== PE O-18:0_20:0 ==

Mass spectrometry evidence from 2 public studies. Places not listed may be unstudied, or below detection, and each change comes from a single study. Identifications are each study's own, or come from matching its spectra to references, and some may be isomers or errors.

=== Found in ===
* basal ganglia (Mus musculus): 2 studies
* cerebellum (Mus musculus): 2 studies
* cerebral cortex (Mus musculus): 2 studies
* hippocampus (Mus musculus): 2 studies
* hypothalamus (Mus musculus): 2 studies
* medulla (Mus musculus): 2 studies
* midbrain (Mus musculus): 2 studies
* olfactory bulb (Mus musculus): 2 studies
* pons (Mus musculus): 2 studies
* thalamus (Mus musculus): 2 studies

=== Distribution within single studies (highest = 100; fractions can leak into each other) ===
* Mus musculus: medulla 100, pons 90, cerebellum 52, thalamus 38, down to cerebral cortex 12

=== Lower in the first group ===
* 16 weeks vs 3 weeks old [cerebellum of male and female C57BL/6NCrl mice]: 2.4x (n=16)
* 16 weeks vs 3 weeks old [cerebral cortex of male and female C57BL/6NCrl mice]: 3.1x (n=16)

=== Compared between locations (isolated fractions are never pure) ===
* cerebellum vs cerebral cortex, both 16 weeks old [Mus musculus]: 1.6x higher (n=16)
* cerebellum vs cerebral cortex [brain regions of 92-week-old wild-type C57BL/6N mice]: 4.4x higher (n=16)